== Mus musculus S100a8 (Protein S100-A8) ==

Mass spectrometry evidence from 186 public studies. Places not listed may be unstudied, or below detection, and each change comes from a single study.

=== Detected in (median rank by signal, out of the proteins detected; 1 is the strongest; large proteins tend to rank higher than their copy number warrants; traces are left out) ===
  Hoxb8-derived neutrophils | no. 2 of 3900 (1 study)
  monocytic MDSCs | no. 7 of 1900 (1 study)
  lung neutrophils | no. 22 of 4000 (2 studies, 2 to 41)
  bone marrow | no. 22 of 2600 (4 studies, 5 to 340)
  blood myeloid cells | no. 38 of 6000 (1 study)
  myeloid-derived suppressor cells | no. 14 of 340 (1 study)
  bone marrow neutrophils | no. 48 of 3700 (4 studies, 6 to 840)
  forearm bone | no. 68 of 6400 (1 study)
  pelvis | no. 100 of 6100 (1 study)
  AML cells | no. 120 of 5600 (1 study)
  calvaria | no. 160 of 4600 (1 study)
  femur | no. 180 of 3700 (2 studies, 77 to 280)
  oral lavage | no. 43 of 200 (1 study)
  feces (microbial community with Mus musculus) | no. 74 of 530 (2 studies, 52 to 95)
  preosteoclasts | no. 300 of 5600 (1 study)
  spleen | no. 340 of 5700 (12 studies, middle half 73 to 1300)
  lineage-negative bone marrow cells | no. 300 of 4000 (1 study)
  blood progenitor cells | no. 430 of 8300 (1 study)
  Ba/F3 cells | no. 360 of 4900 (1 study)
  cochlea | no. 250 of 1300 (1 study)
  pancreatic ductal adenocarcinoma xenograft (Homo sapiens with Mus musculus) | no. 370 of 2800 (1 study)
  cecal submucosal edema | no. 320 of 2100 (1 study)
  bronchoalveolar lavage fluid | no. 300 of 1300 (2 studies, 27 to 580)
  lung | no. 690 of 5000 (19 studies, middle half 270 to 1300)
  cecal contents (microbial community with Mus musculus) | no. 480 of 1800 (1 study)
  synovial fluid | no. 520 of 2000 (1 study)
  abscess interface (Mus musculus with Staphylococcus aureus) | no. 580 of 2200 (1 study)
  stomach | no. 1100 of 7700 (1 study)
  LSK hematopoietic stem and progenitor cells | no. 540 of 1500 (1 study)
  colon | no. 1100 of 5700 (6 studies, 370 to 5900)
  liver-recruited macrophages | no. 1000 of 4600 (1 study)
  glomerulus | no. 1400 of 7400 (2 studies, 740 to 2100)
  forepaw | no. 990 of 3500 (1 study)
  brain endothelial cells | no. 1200 of 4900 (4 studies, 180 to 3000)
  bone marrow-derived dendritic cells | no. 950 of 2900 (2 studies, 760 to 1100)
  hepatocellular carcinoma tumor | no. 590 of 1100 (1 study)
  bone marrow monocytes | no. 1200 of 4100 (1 study)
  peripheral nerve | no. 1000 of 2900 (1 study)
  feces | no. 600 of 990 (1 study)
  intestinal epithelial cells | no. 1800 of 7300 (1 study)
  colon epithelial cells | no. 1800 of 6800 (3 studies, 420 to 1800)
  microglia | no. 1800 of 6000 (5 studies, 800 to 4400)
  urine | no. 850 of 1300 (2 studies, 340 to 1300)
  skeletal muscle | no. 1600 of 4600 (5 studies, 560 to 2600)
  hematopoietic stem cells | no. 1700 of 5100 (2 studies, 260 to 3200)
  lung tumor | no. 1700 of 5000 (2 studies, 500 to 3000)
  naive CD4+ T cells | no. 1400 of 3100 (1 study)
  bone marrow-derived dendritic cells (Mus musculus with Murine coronavirus) | no. 1300 of 2600 (1 study)
  cecum | no. 1700 of 4200 (1 study)
  sperm | no. 1300 of 2700 (1 study)
  colon (Mus musculus with Citrobacter rodentium) | no. 1800 of 4700 (1 study)
  bone marrow pro/pre-B cells | no. 1900 of 4200 (1 study)
  heart infarct border zone | no. 1600 of 2900 (1 study)
  splenic red pulp macrophages | no. 2400 of 6400 (1 study)
  liver | no. 2200 of 5100 (32 studies, middle half 1600 to 2900)
  right ventricle | no. 2100 of 4900 (1 study)
  blood basophils | no. 1900 of 3700 (1 study)
  saliva | no. 1600 of 2700 (1 study)
  spinal cord macrophages | no. 3000 of 8400 (1 study)
  thymus | no. 2500 of 5800 (2 studies, 1000 to 4000)
  preMegE bone marrow progenitors | no. 2200 of 4200 (1 study)
  heart | no. 2300 of 4400 (9 studies, middle half 1800 to 3100)
  preCFU-E bone marrow progenitors | no. 2300 of 4400 (1 study)
  back skin | no. 2100 of 3600 (1 study)
  pancreas | no. 3200 of 7900 (1 study)
  brown adipose tissue | no. 2800 of 6000 (2 studies, 1800 to 3900)
  left ventricle | no. 2600 of 4900 (2 studies, 2100 to 3200)
  pancreatic islets | no. 2800 of 5500 (1 study)
  epididymal white adipose tissue | no. 2400 of 4100 (2 studies, 1400 to 3500)
  forebrain | no. 3500 of 7600 (1 study)
  right atrium | no. 3000 of 5500 (1 study)
  intestine | no. 3700 of 7800 (2 studies, 3200 to 4200)
  kidney | no. 3700 of 7100 (4 studies, 1200 to 5500)
  diaphragm | no. 3800 of 6100 (1 study)
  cerebral cortex | no. 4400 of 7700 (2 studies, 3200 to 5600)
  bone marrow inflammatory monocytes | no. 4600 of 6700 (1 study)
  CD8+ T cells | no. 5100 of 7700 (1 study)

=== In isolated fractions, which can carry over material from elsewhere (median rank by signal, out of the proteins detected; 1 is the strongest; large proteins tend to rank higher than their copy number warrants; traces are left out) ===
  lung, soluble fraction | no. 8 of 1900 (1 study)
  bone marrow neutrophils, neutrophil extracellular traps (Mus musculus with SFTS virus) | no. 22 of 4200 (1 study)
  lung, insoluble fraction | no. 20 of 2000 (1 study)
  lung, nuclear extract | no. 50 of 7400 (1 study)
  bone marrow neutrophils, neutrophil extracellular traps | no. 46 of 4600 (1 study)
  mast cell intracellular traps, secretome | no. 16 of 440 (1 study)
  bone marrow c-Kit+ cells, culture medium | no. 110 of 1000 (1 study)
  bone marrow, cytoplasm | no. 530 of 7300 (1 study)
  blood plasma, extracellular vesicles | no. 340 of 1500 (1 study)
  liver, nuclear extract | no. 990 of 6500 (1 study)
  kidney, nuclear extract | no. 1200 of 7200 (1 study)
  bone marrow, membranes | no. 2200 of 8500 (1 study)

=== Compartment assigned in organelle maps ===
  nucleus (UniProt gives secreted and cytoplasm) | liver

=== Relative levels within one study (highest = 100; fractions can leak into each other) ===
  lung 100, heart 90, liver 68, skeletal muscle 64, down to cerebellum 28
  lung 100, spleen 60, thymus 24

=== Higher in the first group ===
  Ly6C-high CD11b-low monocytes (homeostatic osteoclast precursors) sorted from bone marrow of mice | chronic inflammation vs control, in CD11b-low precursors | 2.3x (n=4)
  bronchoalveolar lavage fluid of mice after intratracheal instillation | carbon black (162 µg, day 1) vs vehicle control | quantified only in carbon black day 1 (n=3)
  bronchoalveolar lavage fluid of mice | LPS (48 h) vs unchallenged, wild type mice | 14x
  bronchoalveolar lavage fluid of mice | LPS (48 h) vs unchallenged, mannose receptor knockout mice | 33x
  FFPE colon tissue of mice | DSS colitis vs untreated | quantified only in DSS (n=3)
  decellularized extracellular matrix of colon from mice | DSS colitis day 10 vs healthy | 2.5x (n=5)
  corpus callosum of mice | lysolecithin lesion at 14 dpi vs no injection | quantified only in 14 dpi (n=5)
  distal colon of mice | treated vs untreated | quantified only in distal colon treated (n=8)
  forepaws of mice | RDEB vs wild type, 3-4 weeks old | 8.7x (n=3)
  Hoxb8-immortalized myeloid progenitors from C57BL/6 mice differentiated into macrophages in culture | CCDC134 knockout vs control sgRen | 2x (n=4)
  neutrophils differentiated from mouse Hoxb8 cells for 4 days vs mouse Hoxb8 cell-derived progenitors, before differentiation | day 4 neutrophils vs day 0 progenitors, control cells | 140x (n=3)
  intestinal epithelial cells isolated from the colon of mice | wild-type Citrobacter rodentium infection vs uninfected | 8.4x (n=2)
  kidney of adult mice | unilateral ureteral obstruction vs sham operation | 28x (n=5)
  kidney of adult male C57BL/6 mice | sepsis-associated acute kidney injury vs sepsis without kidney injury, both 24 h after LPS | 4.4x (n=6)
  left ventricle of adult mice | high-fat diet, L-NAME and chronic hypoxia vs standard chow diet | 2.4x (n=5)
  Lin-negative leukemia stem cells sorted from spleens of leukemic mice | Slc6a6 (TauT) knockout vs wild type | 3.8x (n=5)
  liver of C57BL/6N-background mice | Apc/Smad4 intestinal cancer cachexia vs wild-type littermates, females | 1.4x (n=2)
  liver of C57BL/6N-background mice | Apc/Smad4 intestinal cancer cachexia vs wild-type littermates, males | 1.3x (n=2)
  liver of BALB/c nude mice | SEKI melanoma xenograft cachexia vs tumour-free controls, females | 1.9x (n=2)
  liver of BALB/c nude mice | SEKI melanoma xenograft cachexia vs tumour-free controls, males | 1.5x (n=2)
  liver of mice | CDAHFD vs regular chow | 7.3x (n=6)
  livers of adult female mice after 24 h fasting | hepatocyte Tsc1 knockout with RagA GTP vs wild type | 5.7x (n=4)
  cytoplasmic fraction of livers from 3-month-old C57BL/6 mice | hepatocyte-specific Atg7 knockout vs control | 2.3x
  cytoplasmic fraction of livers from 3-month-old C57BL/6 mice | hepatocyte Atg7 knockout with p62 S351A vs control | 4x
  cytoplasmic fraction of livers from 3-month-old C57BL/6 mice | hepatocyte Atg7 knockout with p62 T352A vs control | 3.5x
  liver of adult male CD2F1 mice | C26 tumour-bearing cachexia vs PBS control, both vehicle-treated | 3.7x (n=4)
  liver of adult male mice | fast food-mimicking diet vs low-fat diet, both at 22 °C for 24 weeks | 1.9x (n=6)
  liver of mice | high-fat diet vs normal chow diet | 3.4x (n=8)
  lungs of 22-week-old C57BL/6J mice | H5N1 NS1 mutant (4 d) vs mock | 8.4x (n=3)
  lung of adult male C57BL/6 mice | LPS plus insulin vs saline control | quantified only in LPS + insulin (n=3)
  lungs of adult female Balb/c mice | 4T1 tumor-bearing sham-irradiated vs non-tumor-bearing control | 6.1x (n=4)
  lung of mice | Bothrops jararaca venom (3 h) vs saline | 2.5x (n=6)
  purified monocytic myeloid-derived suppressor cells differentiated ex vivo from bone marrow of C57BL/6 mice vs ex vivo differentiated bone marrow-derived myeloid cells of C57BL/6 mice cultured in B16F0-MCSF conditioned medium | monocytic MDSC vs TAM | 38x (n=3)
  pancreas of mice | cerulein-induced acute pancreatitis vs sham | 5.2x (n=6)
  proximal colon of mice | treated vs untreated | quantified only in proximal colon treated (n=8)
  right ventricle of mice | Pkp2 conditional knockout vs control | 2.6x (n=5)
  sciatic nerve tissue of adult mice | low-pain neuromas vs uninjured intact nerves | 1.3x (n=6)
  back skin of adult mice | imiquimod with vehicle gel vs vehicle gel only | 30x (n=6)
  tears of adult female mice | corneal abrasion (18 h) vs basal, in Pax6+/- mutant mice | 10x (n=5)
  tears of adult male mice | corneal abrasion (18 h) vs basal, in Pax6+/+ mice | quantified only in Male WT abraded (n=5)
  24 h urine collections from adult LRP2(fl/fl);apoE-Cre mice | proximal tubule megalin deletion vs Cre-negative control, before cardiac arrest and CPR | 6.6x (n=2)

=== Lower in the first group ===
  blood plasma of haptoglobin-knockout mice | 5 days after Trypanosoma brucei brucei infection vs before infection, in haptoglobin-knockout mice | 8.1x (n=4)
  FACS-sorted blood progenitor cells from mice | GATA-2 -77 enhancer mutant vs wild type | 4.2x (n=3)
  flow-sorted bone marrow neutrophils of adult mice | Candida albicans infection (5 days) vs PBS injection | 3.2x (n=3)
  cecum of adult female C57BL/6J mice | germ-free vs conventional microbiota | 4.7x (n=7)
  cochleae of male BALB/c mice vs cochleae of adult male BALB/c mice | neonatal vs normal-hearing adult | 17x (n=3)
  femoral diaphysis of C57BL/6J mice flown on the International Space Station | microgravity vs artificial 1 g, both during spaceflight | 1.7x (n=5)
  kidney of adult male C57Bl6 mice | 30% caloric restriction vs ad libitum feeding, both with vehicle | 3x (n=5)
  liver of C57BL/6J mice | 4 weeks vs 1 week of age | 6.3x (n=10)
  allograft tumors of mouse melanoma cells grown in C57BL/6 mice | Ndufs4 knockout vs non-targeting control | 2.9x (n=4)
  primary hepatocytes isolated from liver of adult male C57BL/6NTac mice and 2D-cultured vs liver of adult male C57BL/6NTac mice | 24 h 2D culture of primary hepatocytes vs whole liver | quantified only in Liver (n=8)
  back skin of adult mice | zileuton vs vehicle gel, both with imiquimod | 3.4x (n=6)
  back skin of adult mice | cligosiban vs vehicle gel, both with imiquimod | 2.7x (n=6)
  back skin of adult mice | anti-IL-17RA antibody vs vehicle gel, both with imiquimod | 2x (n=6)
  subcutaneous white adipose tissue of adult male C57BL/6 mice | high-fat diet in low responders vs control diet | 3x (n=5)

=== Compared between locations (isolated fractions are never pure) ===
  Mus musculus bone marrow monocytes | CD11b-high vs CD11b-low precursors, both from control mice | 5.3x higher (n=4)
  Mus musculus | isolated brain endothelial cells vs full brain tissue | 110x higher (n=4)
  Mus musculus nuclear extract | kidney vs liver, ZT7 | 2.6x lower (n=3)
  Mus musculus | lung vs kidney | quantified only in lung (n=3)
  Mus musculus nuclear extract | lung vs liver, ZT7 | 12x higher (n=3)
  Mus musculus nuclear extract | lung vs liver, ZT10 | 14x higher (n=3)
  Mus musculus | pDC vs cDC1 | 3.9x lower (n=4)

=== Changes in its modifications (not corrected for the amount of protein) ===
  C42 S-nitrosylation (P27005): lung of adult C57BL/6J mice | Adh5 knockout vs wild type, both PBS-treated | 1.5x higher (n=3)